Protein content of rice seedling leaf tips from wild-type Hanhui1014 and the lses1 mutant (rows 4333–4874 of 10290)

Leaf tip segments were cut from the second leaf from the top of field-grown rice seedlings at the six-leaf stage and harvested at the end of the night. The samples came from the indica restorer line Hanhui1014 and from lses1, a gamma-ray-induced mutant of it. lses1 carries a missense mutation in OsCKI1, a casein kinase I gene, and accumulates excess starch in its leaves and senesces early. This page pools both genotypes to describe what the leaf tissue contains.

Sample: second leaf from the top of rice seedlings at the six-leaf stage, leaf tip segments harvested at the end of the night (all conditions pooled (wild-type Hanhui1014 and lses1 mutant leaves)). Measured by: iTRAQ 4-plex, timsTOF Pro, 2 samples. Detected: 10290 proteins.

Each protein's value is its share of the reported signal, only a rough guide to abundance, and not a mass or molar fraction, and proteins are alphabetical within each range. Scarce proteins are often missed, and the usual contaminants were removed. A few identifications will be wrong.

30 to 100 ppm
gene or accession	name
A0A0E0GC22	Anion-transporting ATPase-like domain-containing protein
A0A0E0GC23	Anion-transporting ATPase-like domain-containing protein
A0A0E0HVA7	MINDY deubiquitinase domain-containing protein
A0A0E0HVA8	MINDY deubiquitinase domain-containing protein
BBa0021E19.16	Wall-associated kinase 2-like
Os06g0712400	Os06g0712400 protein
OsI_08661	Uncharacterized protein
OsI_24437	MINDY deubiquitinase domain-containing protein
OsJ_08118	Uncharacterized protein

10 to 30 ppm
id	description
60SP0	Large ribosomal subunit protein uL10
A0A0E0FEZ5	PH domain-containing protein
A0A0E0FFH7	PAP fibrillin domain-containing protein
A0A0E0FG31	Uncharacterized protein
A0A0E0FGX3	Embryo-specific protein 3
A0A0E0FHV8	Core domain-containing protein
A0A0E0FIE5	EF-hand domain-containing protein
A0A0E0FJ41	Salt stress root protein RS1
A0A0E0FJZ3	NEDD8-activating enzyme E1 catalytic subunit
A0A0E0FK18	Glucosidase 2 subunit beta
A0A0E0FK46	COP9 signalosome complex subunit 2
A0A0E0FLW5	Arf-GAP domain-containing protein
A0A0E0FNQ0	CBS domain-containing protein
A0A0E0FPJ0	RRM domain-containing protein
A0A0E0FPP3	Neutral ceramidase
A0A0E0FPP4	Neutral ceramidase
A0A0E0FPQ7	Beta-adaptin-like protein
A0A0E0FTJ9	Hemimethylated DNA-binding domain-containing protein
A0A0E0FUB8	Uncharacterized protein
A0A0E0FVF8	Histone H4
A0A0E0FVQ2	NADP-dependent oxidoreductase domain-containing protein
A0A0E0FYB5	Aminopeptidase
A0A0E0FYB6	Uncharacterized protein
A0A0E0G014	Ribosomal protein L37
A0A0E0G0S5	Uncharacterized protein
A0A0E0G0Z3	Terpene cyclase/mutase family member
A0A0E0G1S5	Ubiquitin thioesterase OTU
A0A0E0G2L0	Ubiquitin fusion degradation protein
A0A0E0G3P4	Xaa-Pro dipeptidase
A0A0E0G3P5	Xaa-Pro dipeptidase
A0A0E0G3P6	Xaa-Pro dipeptidase
A0A0E0G3Z6	Citrate synthase
A0A0E0G4R7	Protein PAM68, chloroplastic
A0A0E0G4Z5	MRP-like ABC transporter
A0A0E0G4Z8	Uncharacterized protein
A0A0E0G558	Sirohydrochlorin ferrochelatase
A0A0E0G5H3	Apoptosis inhibitor 5
A0A0E0G6V8	NTF2 domain-containing protein
A0A0E0G759	E2 ubiquitin-conjugating enzyme
A0A0E0G7X7	Plectin/eS10 N-terminal domain-containing protein
A0A0E0G8E6	glutathione transferase
A0A0E0G8Z2	Uncharacterized protein
A0A0E0G9A9	Uncharacterized protein
A0A0E0GA54	Carboxypeptidase
A0A0E0GAG0	AB hydrolase-1 domain-containing protein
A0A0E0GAG1	AAA+ ATPase domain-containing protein
A0A0E0GBV5	AB hydrolase-1 domain-containing protein
A0A0E0GC04	Uncharacterized protein
A0A0E0GC59	Outer envelope membrane protein 7
A0A0E0GH14	YTH domain-containing family protein
A0A0E0GI38	40S ribosomal protein S3a
A0A0E0GIZ5	PCI domain-containing protein
A0A0E0GIZ6	PCI domain-containing protein
A0A0E0GJE7	ATP-dependent Clp protease proteolytic subunit
A0A0E0GJE8	ATP-dependent Clp protease proteolytic subunit
A0A0E0GLJ6	RNA helicase
A0A0E0GLJ8	RNA helicase
A0A0E0GLK4	NIF system FeS cluster assembly NifU C-terminal domain-containing protein
A0A0E0GMM0	Peptide-methionine (R)-S-oxide reductase
A0A0E0GN44	Alpha/beta hydrolase fold-3 domain-containing protein
A0A0E0GNW9	Trafficking protein particle complex subunit
A0A0E0GPY5	GDSL esterase/lipase
A0A0E0GQE1	Calmodulin-like protein 1
A0A0E0GQE2	Calmodulin-like protein 1
A0A0E0GQK0	T-complex protein 1 subunit beta
A0A0E0GR05	DNA-directed RNA polymerase subunit beta
A0A0E0GR79	3-isopropylmalate dehydrogenase
A0A0E0GS98	Uncharacterized protein
A0A0E0GS99	Uncharacterized protein
A0A0E0GTT9	Strictosidine synthase conserved region domain-containing protein
A0A0E0GW30	Electron transfer flavoprotein subunit alpha
A0A0E0GW51	nicotinate phosphoribosyltransferase
A0A0E0GW52	nicotinate phosphoribosyltransferase
A0A0E0GWA8	GTP-binding protein
A0A0E0GX16	Uncharacterized protein
A0A0E0GYI4	Flowering-promoting factor 1-like protein 3
A0A0E0H0M2	Succinate dehydrogenase subunit 5, mitochondrial
A0A0E0H0S3	Uncharacterized protein
A0A0E0H159	Uncharacterized protein
A0A0E0H1G3	NADP-dependent oxidoreductase domain-containing protein
A0A0E0H1U0	UBX domain-containing protein
A0A0E0H1X1	indole-3-glycerol-phosphate synthase
A0A0E0H317	Ammonium transporter
A0A0E0H354	Protein CHUP1, chloroplastic
A0A0E0H3X6	acetylglutamate kinase
A0A0E0H6J3	AB hydrolase-1 domain-containing protein
A0A0E0H6J5	AB hydrolase-1 domain-containing protein
A0A0E0H7Y7	Late embryogenesis abundant protein LEA-2 subgroup domain-containing protein
A0A0E0H9D0	T-complex protein 1 subunit zeta
A0A0E0HAF7	Hypoxanthine phosphoribosyltransferase
A0A0E0HD60	Importin N-terminal domain-containing protein
A0A0E0HDS0	Annexin
A0A0E0HE66	1-(5-phosphoribosyl)-5-[(5-phosphoribosylamino)methylideneamino] imidazole-4-carboxamide isomerase chloroplastic
A0A0E0HE67	Uncharacterized protein
A0A0E0HEZ9	Subtilisin-like protease
A0A0E0HFK5	GTP cyclohydrolase II
A0A0E0HHJ3	Cytokinin riboside 5'-monophosphate phosphoribohydrolase
A0A0E0HKI6	Small ribosomal subunit protein uS10 domain-containing protein
A0A0E0HMN1	Alpha/beta hydrolase fold-3 domain-containing protein
A0A0E0HMN2	Alpha/beta hydrolase fold-3 domain-containing protein
A0A0E0HN23	Uncharacterized protein
A0A0E0HNR2	Asparagine synthetase [glutamine-hydrolyzing]
A0A0E0HQ38	Thioredoxin reductase
A0A0E0HQ97	Cyclin-dependent kinase F-1
A0A0E0HQG5	Glycosyltransferase
A0A0E0HRT3	Uncharacterized protein
A0A0E0HRV3	PABS domain-containing protein
A0A0E0HUX1	26S proteasome non-ATPase regulatory subunit 2 homolog
A0A0E0HVK3	Tubulin beta chain
A0A0E0HXP8	Uncharacterized protein
A0A0E0HXP9	Uncharacterized protein
A0A0E0HXY7	AB hydrolase-1 domain-containing protein
A0A0E0I0C2	Growth-regulating factor
A0A0E0I189	Glycosyltransferase
A0A0E0I2Q3	Homogentisate phytyltransferase
A0A0E0I2Q4	Homogentisate phytyltransferase
A0A0E0I2V5	Major facilitator superfamily (MFS) profile domain-containing protein
A0A0E0I2V6	Major facilitator superfamily (MFS) profile domain-containing protein
A0A0E0I2Y7	Esterase
A0A0E0I4N5	Pyrrolidone-carboxylate peptidase
A0A0E0I5S0	EF-hand domain-containing protein
A0A0E0I6N2	RRM domain-containing protein
A0A0E0I6T6	Ribosomal protein L37
A0A0E0I6V6	60S acidic ribosomal protein P0
A0A0E0I7C8	DNA-directed RNA polymerase subunit
A0A0E0I7F4	Band 7 domain-containing protein
A0A0E0IE21	PsbP C-terminal domain-containing protein
A0A0E0IES4	DOMON domain-containing protein
A0A0E0IFD0	3-hydroxy-3-methylglutaryl coenzyme A synthase
A0A0E0IGE4	ABC transporter domain-containing protein
A0A0E0IGK6	Protein kinase domain-containing protein
A0A0E0IIZ7	CENP-V/GFA domain-containing protein
A0A0E0IJ26	TPR repeat-containing thioredoxin TDX
A0A0E0IJ28	TPR repeat-containing thioredoxin TDX
A0A0E0IJ42	Eukaryotic translation initiation factor 3 subunit H
A0A0E0IMB5	2Fe-2S ferredoxin-type domain-containing protein
A0A0E0IMR4	Uncharacterized protein
A0A0E0IMR5	Uncharacterized protein
A0A0E0INH9	cysteine--tRNA ligase
A0A0E0ITM0	Transcriptional regulatory protein
A0A0E0IU24	L-ascorbate peroxidase
A0A0E0IUC4	Uncharacterized protein
A0A0E0IUY0	RNA helicase
A0A0E0IV21	Electron transfer flavoprotein-ubiquinone oxidoreductase
A0A0E0IWL7	Beta-amylase
A0A0E0IYD4	DUF3700 domain-containing protein
A0A0E0IYE1	Pyruvate kinase
A0A0E0IZ24	Uncharacterized protein
A0A0E0IZS5	TLDc domain-containing protein
A0A0E0J2H1	Acyl carrier protein
A0A0E0J3B1	Isocitrate dehydrogenase
A0A0E0J3B3	Isocitrate dehydrogenase
A0A0E0J3T9	Hflx-type G domain-containing protein
A0A0E0J3U0	Hflx-type G domain-containing protein
A0A0E0J7A9	Poly A polymerase head domain-containing protein
A0A0E0J8D4	Aspartyl aminopeptidase
A0A0E0J937	Uncharacterized protein
A0A0E0J9R6	Glutathione synthetase
A0A0E0JAV7	Eukaryotic translation initiation factor 5A
A0A0E0JCM3	Cationic amino acid transporter C-terminal domain-containing protein
A0A0E0JCV4	Glucose/Sorbosone dehydrogenase domain-containing protein
A0A0E0JCV5	Glucose/Sorbosone dehydrogenase domain-containing protein
A0A188I036	Pyruvate kinase
A6N047	Growth-regulating factor putative expressed
AMT1-1	Ammonium transporter 1 member 1
API5	Apoptosis inhibitor 5-like protein API5
APX3	Probable L-ascorbate peroxidase 3, peroxisomal
APX7	Probable L-ascorbate peroxidase 7, chloroplastic
B0222C05.3	B0222C05.3 protein
B0616E02-H0507E05.5	B0616E02-H0507E05.5 protein
B0811B10.8	B0811B10.8 protein
B1135C02.43	Peroxidase
B1142C05.19	Methyltransferase-like
B7EB81	cDNA clone:J013037E09 full insert sequence
BBa0100B19.5	Glycosyltransferase
CAM16	Calmodulin-like protein
CDKF-1	Cyclin-dependent kinase F-1
CGT	UDP-glycosyltransferase CGT
CML1	Calmodulin-like protein 1
CML24	Probable calcium-binding protein CML24
ETFA	Electron transfer flavoprotein subunit alpha, mitochondrial
FTSH7	ATP-dependent zinc metalloprotease FTSH 7, chloroplastic
GRF11	Growth-regulating factor 11
H0315A08.11	H0315A08.11 protein
H0613H07.2	H0613H07.2 protein
H0913C04.11	H0913C04.11 protein
Hin1	Harpin induced gene 1 homolog
HIR1	Hypersensitive-induced response protein 1
HPT2	Probable homogentisate phytyltransferase 2, chloroplastic
ILL1	IAA-amino acid hydrolase ILR1-like 1
LOC_Os03g01150	Os03g0101100 protein
LOC_Os03g04960	Cysteinyl-tRNA synthetase putative expressed
LOC_Os03g11570	Os03g0214600 protein
LOC_Os03g17020	ARF GAP-like zinc finger-containing protein ZIGA2 putative expressed
LOC_Os03g19960	Os03g0314100 protein
LOC_Os03g44484	DNA-directed RNA polymerase subunit beta
LOC_Os03g62110	Nicotinate phosphoribosyltransferase putative expressed
LOC_Os10g41550	Beta-amylase
LOC_Os11g31900	Acyl carrier protein
LOC_Os12g04260	Saccharopine dehydrogenase family protein expressed
LOC_Os12g07350	tRNA-nucleotidyltransferase putative expressed
LOC_Os12g16200	Glutathione synthetase
LOGL7	Probable cytokinin riboside 5'-monophosphate phosphoribohydrolase LOGL7
MAGO2	Protein mago nashi homolog 2
mrp5	MRP-like ABC transporter
MSRB5	Peptide methionine sulfoxide reductase B5
MTR1	Arogenate dehydratase mutant
NCL1	Sodium/calcium exchanger NCL1
OJ1058_F07.22	Eukaryotic translation initiation factor 2A
OJ1113_E01.104	Os07g0586100 protein
OJ1115_D04.6	Putative RNA polymerase sigma factor
OJ1191_A10.104	Os08g0524400 protein
OJ1261_A08.54	Beta-phosphoglucomutase-like protein
OJ1340_C08.130	Os07g0639600 protein
OJ1643_A10.33-1	Carboxypeptidase
OJ1654_A02.8-1	Uncharacterized protein
OJ1664_D08.103-1	Os07g0211800 protein
OJ1756_H07.32	Putative MRP-like ABC transporter
OJ991214_12.13	OJ991214_12.13 protein
Os01g0143300	Os01g0143300 protein
Os01g0172800	Os01g0172800 protein
Os01g0180300	Os01g0180300 protein
Os01g0227300	Os01g0227300 protein
Os01g0233000	Salt stress root protein RS1
Os01g0265200	Os01g0265200 protein
Os01g0271500	Os01g0271500 protein
Os01g0276500	Os01g0276500 protein
Os01g0279200	Os01g0279200 protein
Os01g0586600	Os01g0586600 protein
Os01g0614500	Heterogeneous nuclear ribonucleoprotein A2/B1-like
Os01g0624000	Neutral ceramidase
Os01g0712600	Os01g0712600 protein
Os01g0847700	Os01g0847700 protein
Os01g0859200	Os01g0859200 protein
Os01g0929100	Os01g0929100 protein
Os01g0966200	Os01g0966200 protein
Os02g0111700	Ribosomal protein L37
Os02g0121000	Os02g0121000 protein
Os02g0135600	Os02g0135600 protein
Os02g0139700	Cycloartenol synthase
Os02g0146700	26S proteasome non-ATPase regulatory subunit 2 homolog
Os02g0181800	Os02g0181800 protein
Os02g0232400	Citrate synthase
Os02g0288400	Os02g0288400 protein
Os02g0497700	Os02g0497700 protein
Os02g0564000	Os02g0564000 protein
Os02g0586400	Os02g0586400 protein
Os02g0596500	Os02g0596500 protein
Os02g0705100	Hydrolase alpha/beta fold family-like
Os02g0715400	Os02g0715400 protein
Os02g0815400	Os02g0815400 protein
Os03g0200500	Os03g0200500 protein
Os03g0619400	Os03g0619400 protein
Os03g0695500	Expressed protein
Os03g0750700	Os03g0750700 protein
Os04g0105700	OSJNBb0004G23.6 protein
Os04g0117900	Os04g0117800 protein
Os04g0314100	Os04g0314100 protein
Os04g0324100	Glycosyltransferase
Os04g0376500	Eukaryotic translation initiation factor 3 subunit H
Os04g0464500	Os04g0464500 protein
Os04g0509600	Ammonium transporter
Os04g0550500	OSJNBb0034G17.8 protein
Os04g0583600	Histone H4
Os04g0667800	OSJNBa0043A12.6 protein
Os04g0685300	OSJNBa0088H09.15 protein
Os05g0147400	Chaperonin protein
Os05g0182201	Hypoxanthine phosphoribosyltransferase
Os05g0382600	Os05g0382600 protein
Os05g0400800	Os05g0400800 protein
Os05g0419000	Os05g0419000 protein
Os05g0435800	Os05g0435800 protein
Os05g0482700	'putative 2 3-bisphosphoglycerate-independent phosphoglycerate mutase
Os05g0490800	Proteasome subunit alpha type
Os05g0519800	Os05g0519800 protein
Os05g0589000	Os05g0589000 protein
Os06g0103400	Os06g0103400 protein
Os06g0146400	HesB-like domain-containing protein-like
Os06g0160600	Os06g0160600 protein
Os06g0214300	Os06g0214300 protein
Os06g0232000	Os06g0232000 protein
Os06g0265000	Asparagine synthetase [glutamine-hydrolyzing] 2
Os06g0319800	Os06g0319800 protein
Os06g0327300	Thioredoxin reductase NTRA
Os06g0647400	Os06g0647400 protein
Os07g0189800	Os07g0189800 protein
Os07g0503300	Glycosyltransferase
Os07g0582400	Os07g0582400 protein
Os08g0117100	Os08g0117100 protein
Os08g0128500	Ribosomal protein L37
Os08g0154700	Sm-like protein LSM2
Os08g0398700	Aminopeptidase M1-B
Os08g0482700	Os08g0482700 protein
Os08g0544900	3-hydroxy-3-methylglutaryl coenzyme A synthase
Os09g0397700	Os09g0397700 protein
Os09g0407700	Os09g0407700 protein
Os09g0462100	Os09g0462100 protein
Os09g0514600	Os09g0514600 protein
Os09g0531100	Os09g0531100 protein
Os09g0556500	Cysteine--tRNA ligase CPS1 homolog, chloroplastic/mitochondrial
Os10g0491000	Os10g0491000 protein
Os10g0503700	DEAD-box ATP-dependent RNA helicase 12
Os10g0565200	Beta-amylase
Os11g0102900	Leucine-rich repeat family protein putative expressed
Os11g0105750	Os11g0105750 protein
Os11g0147800	Os11g0147800 protein
Os11g0148500	Pyruvate kinase 1, cytosolic
Os11g0592700	Os11g0592700 protein
Os12g0102500	Leucine-rich repeat family protein putative expressed
Os12g0137200	Os12g0137200 protein
Os12g0171200	Os12g0171200 protein
Os12g0236500	Aspartyl aminopeptidase putative expressed
Os12g0507200	Eukaryotic translation initiation factor 5A
OSIGBa0122F23.1	OSIGBa0122F23.1 protein
OSIGBa0123D13.3	OSIGBa0123D13.3 protein
OSIGBa0131F24.5	OSIGBa0131F24.5 protein
OsI_00040	Uncharacterized protein
OsI_001009	Salt stress root protein RS1
OsI_00351	Uncharacterized protein
OsI_00558	Uncharacterized protein
OsI_00591	Uncharacterized protein
OsI_00872	EF-hand domain-containing protein
OsI_00983	Ras-related protein Rab7
OsI_01070	Uncharacterized protein
OsI_01345	NEDD8-activating enzyme E1 catalytic subunit
OsI_01380	Phosphoribosyl-AMP cyclohydrolase domain-containing protein
OsI_01383	Glucosidase 2 subunit beta
OsI_01398	COP9 signalosome complex subunit 2
OsI_01415	Coatomer subunit beta
OsI_01679	Peroxidase
OsI_02613	CBS domain-containing protein
OsI_02928	Beta-adaptin-like protein
OsI_03487	Methyltransferase type 11 domain-containing protein
OsI_03852	Hemimethylated DNA-binding domain-containing protein
OsI_04340	Histone H4
OsI_04508	AB hydrolase-1 domain-containing protein
OsI_05039	Uncharacterized protein
OsI_05341	Uncharacterized protein
OsI_05548	Ribosomal protein L37
OsI_05760	Uncharacterized protein
OsI_05840	26S proteasome non-ATPase regulatory subunit 2 homolog
OsI_05978	Ubiquitin thioesterase OTU
OsI_06110	Uncharacterized protein
OsI_06467	Citrate synthase
OsI_06649	E2 ubiquitin-conjugating enzyme
OsI_06791	Uncharacterized protein
OsI_06927	Uncharacterized protein
OsI_07603	Plectin/eS10 N-terminal domain-containing protein
OsI_07693	glutathione transferase
OsI_07846	Uncharacterized protein
OsI_07907	Uncharacterized protein
OsI_07992	Eukaryotic translation initiation factor 2A
OsI_08191	Carboxypeptidase
OsI_08285	AB hydrolase-1 domain-containing protein
OsI_08650	Protein CROWDED NUCLEI 1
OsI_08689	Uncharacterized protein
OsI_09424	Uncharacterized protein
OsI_09612	Palmitoyl-protein thioesterase 1
OsI_09729	pyridoxal 5'-phosphate synthase
OsI_09969	cysteine--tRNA ligase
OsI_10095	YTH domain-containing family protein
OsI_10409	40S ribosomal protein S3a
OsI_10521	PCI domain-containing protein
OsI_11000	Arf-GAP domain-containing protein
OsI_11301	NIF system FeS cluster assembly NifU C-terminal domain-containing protein
OsI_11657	Peptide-methionine (R)-S-oxide reductase
OsI_11953	Trafficking protein particle complex subunit
OsI_12364	GDSL esterase/lipase
OsI_12811	DNA-directed RNA polymerase subunit beta
OsI_13131	Uncharacterized protein
OsI_13523	Strictosidine synthase conserved region domain-containing protein
OsI_14231	Nicotinate phosphoribosyltransferase
OsI_14277	Uncharacterized protein
OsI_14566	Uncharacterized protein
OsI_14645	Amidase domain-containing protein
OsI_14944	Hflx-type G domain-containing protein
OsI_15197	Flowering-promoting factor 1-like protein 3
OsI_15576	Eukaryotic translation initiation factor 3 subunit H
OsI_15840	DUF1279 domain-containing protein
OsI_15856	Succinate dehydrogenase subunit 5, mitochondrial
OsI_15994	Uncharacterized protein
OsI_16215	Uncharacterized protein
OsI_16598	Ammonium transporter
OsI_17840	E2 ubiquitin-conjugating enzyme
OsI_17993	Late embryogenesis abundant protein LEA-2 subgroup domain-containing protein
OsI_18064	Uncharacterized protein
OsI_18112	Annexin
OsI_18449	Uncharacterized protein
OsI_19590	Importin N-terminal domain-containing protein
OsI_19777	Uncharacterized protein
OsI_19995	AB hydrolase-1 domain-containing protein
OsI_20232	GTP cyclohydrolase II
OsI_20375	phosphoglycerate mutase (2,3-diphosphoglycerate-independent)
OsI_20428	Proteasome subunit alpha type
OsI_20657	Transcriptional regulatory protein
OsI_20817	Cytokinin riboside 5'-monophosphate phosphoribohydrolase
OsI_21195	Uncharacterized protein
OsI_21276	Single-stranded DNA binding protein Ssb-like OB fold domain-containing protein
OsI_21509	Small ribosomal subunit protein uS10 domain-containing protein
OsI_21642	Core domain-containing protein
OsI_22147	Alpha/beta hydrolase fold-3 domain-containing protein
OsI_22270	Uncharacterized protein
OsI_22459	Asparagine synthetase [glutamine-hydrolyzing]
OsI_22748	Uncharacterized protein
OsI_22780	Thioredoxin reductase
OsI_22862	Glycosyltransferase
OsI_23221	PABS domain-containing protein
OsI_24075	Tubulin beta chain
OsI_24349	26S proteasome non-ATPase regulatory subunit 2 homolog
OsI_24602	Dirigent protein
OsI_25195	Uncharacterized protein
OsI_25358	Uncharacterized protein
OsI_25928	Growth-regulating factor
OsI_26370	Beta-amylase
OsI_26593	Homogentisate phytyltransferase 2, chloroplastic
OsI_26629	Major facilitator superfamily (MFS) profile domain-containing protein
OsI_26660	Uncharacterized protein
OsI_27043	Uncharacterized protein
OsI_27607	RRM domain-containing protein
OsI_27679	Ribosomal protein L37
OsI_27889	Band 7 domain-containing protein
OsI_28220	Probable gamma-aminobutyrate transaminase 3, mitochondrial
OsI_28366	HP domain-containing protein
OsI_29142	Band 7 domain-containing protein
OsI_29144	Aminopeptidase
OsI_29639	Phytocyanin domain-containing protein
OsI_29797	PsbP C-terminal domain-containing protein
OsI_29956	DOMON domain-containing protein
OsI_30172	glutathione transferase
OsI_30302	ABC transporter domain-containing protein
OsI_30377	Uncharacterized protein
OsI_30510	Protein kinase domain-containing protein
OsI_31318	Haloacid dehalogenase-like hydrolase domain-containing protein Sgpp
OsI_31670	Alpha/beta hydrolase fold-3 domain-containing protein
OsI_32031	Ferredoxin
OsI_32141	Uncharacterized protein
OsI_32351	cysteine--tRNA ligase
OsI_32766	RRM domain-containing protein
OsI_33099	Uncharacterized protein
OsI_34134	Secretory protein
OsI_34232	RNA helicase
OsI_34473	Cyanobacterial aminoacyl-tRNA synthetase CAAD domain-containing protein
OsI_35100	DUF3700 domain-containing protein
OsI_35105	Pyruvate kinase 1, cytosolic
OsI_35356	Uncharacterized protein
OsI_35561	TLDc domain-containing protein
OsI_36282	Acyl carrier protein
OsI_36284	Acyl carrier protein
OsI_37124	non-specific serine/threonine protein kinase
OsI_37158	Protein CHUP1, chloroplastic
OsI_37630	Poly A polymerase head domain-containing protein
OsI_37907	Aspartyl aminopeptidase
OsI_38020	Uncharacterized protein
OsI_38459	Eukaryotic translation initiation factor 5A
OsI_38787	Uncharacterized protein
OSJNBa0022A24.46	Chloroplast cytochrome f
OSJNBa0028C16.8	Os10g0151800 protein
OSJNBa0032G11.3	Os03g0843100 protein
OSJNBa0035J16.8	Putative N'-5'-phosphoribosyl-formimino-5-aminoimidazole-4-carboxamide ribonucleotide isomerase
OSJNBa0039O18.8	Glucan endo-1 3-beta-glucosidase 7 putative expressed
OSJNBa0042I09.24	Nicotinate phosphoribosyltransferase putative expressed
OSJNBa0047E24.22	Putative strictosidine synthase
OSJNBa0049B20.19	Isocitrate dehydrogenase
OSJNBa0052O12.18-2	Photosynthetic NDH subunit of subcomplex B 5, chloroplastic
OSJNBa0068L06.8	OSJNBa0068L06.8 protein
OSJNBa0088M05.15	Annexin
OSJNBb0050O03.16	OSJNBb0050O03.16 protein
OSJNBb0060I05.14	Expressed protein
OSJNBb0064P21.6	Expressed protein
OsJ_00331	Uncharacterized protein
OsJ_02391	CBS domain-containing protein
OsJ_02672	Beta-adaptin-like protein
OsJ_03562	Hemimethylated DNA-binding domain-containing protein
OsJ_04636	Uncharacterized protein
OsJ_05368	26S proteasome non-ATPase regulatory subunit 2 homolog
OsJ_05505	Ubiquitin thioesterase OTU
OsJ_05993	Citrate synthase
OsJ_06298	Uncharacterized protein
OsJ_06818	Uncharacterized protein
OsJ_07449	Eukaryotic translation initiation factor 2A
OsJ_08082	AB hydrolase-1 domain-containing protein
OsJ_11898	DNA-directed RNA polymerase subunit beta
OsJ_12207	RNase H type-1 domain-containing protein
OsJ_12584	Strictosidine synthase conserved region domain-containing protein
OsJ_14255	Glycosyltransferase
OsJ_14597	Amidohydrolase-related domain-containing protein
OsJ_15090	OSJNBa0060P14.10 protein
OsJ_17636	Glutathione synthetase
OsJ_18574	AB hydrolase-1 domain-containing protein
OsJ_18802	AAA+ ATPase domain-containing protein
OsJ_19735	RNA polymerase sigma factor
OsJ_20212	Uncharacterized protein
OsJ_20583	Alpha/beta hydrolase fold-3 domain-containing protein
OsJ_21150	Uncharacterized protein
OsJ_22160	Lysosomal Pro-X carboxypeptidase
OsJ_25301	Uncharacterized protein
OsJ_26546	HP domain-containing protein
OsJ_28200	glutathione transferase
OsJ_29267	CENP-V/GFA domain-containing protein
OsJ_29652	Alpha/beta hydrolase fold-3 domain-containing protein
OsJ_30105	Uncharacterized protein
OsJ_31999	Uncharacterized protein
OsJ_32307	C2 NT-type domain-containing protein
OsJ_34479	Hflx-type G domain-containing protein
OsJ_35375	Poly A polymerase head domain-containing protein
OsSPDS2	Aminopropyl transferase
P0003H10.3	Putative COP9 signalosome complex subunit 2
P0006C01.21	Beta-adaptin-like protein
P0028E10.18	Os01g0168300 protein
P0458E05.28	YGGT family protein-like
P0498E12.110	Os08g0158500 protein
P0524G08.123	Trafficking protein particle complex subunit
P0585H11.104	Dirigent protein
P0681F10.12	Uncharacterized protein
P0684C02.6-2	Os01g0793500 protein
P0705A05.111	Os08g0564100 protein
prx15	Peroxidase
Q0GKV1	Glutathione S-transferase 2
Q6XQM4	Nicotinate phosphoribosyltransferase-like protein
Q945E5	Putative sugar transporter
RHIR1	Hypersensitive-induced response protein
RIBA3	Probable monofunctional riboflavin biosynthesis protein RIBA 3, chloroplastic
RINO1	Inositol-3-phosphate synthase 1
RPS10-1	Small ribosomal subunit protein eS10z
RPS10-2	Small ribosomal subunit protein eS10y
rps12	Ribosomal protein S12
rps12-A	Small ribosomal subunit protein uS12cz/uS12cy
RPS20	Small ribosomal subunit protein uS10
RPS3A	Small ribosomal subunit protein eS1
SDH5	Succinate dehydrogenase subunit 5, mitochondrial
TUBB3	Tubulin beta-3 chain
UBC5B	Ubiquitin-conjugating enzyme E2 5B
V5K4S9	Asparagine synthetase